# Enoyl-CoA hydratase domain containing 2 (ECHDC2) in Gallus gallus

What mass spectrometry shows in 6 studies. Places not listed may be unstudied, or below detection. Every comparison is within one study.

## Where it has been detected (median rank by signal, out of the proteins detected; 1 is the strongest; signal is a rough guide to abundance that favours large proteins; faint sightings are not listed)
- liver: no. 960 of 5300 (1 study)
- bursa of Fabricius (Gallus gallus with Reticuloendotheliosis virus): no. 1700 of 5600 (1 study)
- midbrain: no. 2000 of 5800 (1 study)
- chondrogenic micromass culture: no. 2300 of 5900 (1 study)
- DT40 cells: no. 2900 of 6100 (1 study)
- brain: no. 4400 of 6300 (1 study)

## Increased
- chondrogenic micromass cultures from chicken embryonic limb bud chondroprogenitor cells; day 15 vs day 1 of chondrogenic culture: 1.6x (n=3)
- chondrogenic micromass cultures from chicken embryonic limb bud chondroprogenitor cells; day 6 vs day 1 of chondrogenic culture: 1.6x (n=3)